## Sus scrofa actin binding LIM protein family member 2 (ABLIM2)

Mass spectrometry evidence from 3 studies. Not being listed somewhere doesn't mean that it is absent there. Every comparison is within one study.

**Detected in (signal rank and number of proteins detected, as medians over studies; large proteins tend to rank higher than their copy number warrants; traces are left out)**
- longissimus dorsi muscle	rank 1600 of 5100 (1 study)
- skeletal muscle	rank 1400 of 3000 (1 study)
- heart left ventricle	rank 2400 of 3500 (1 study)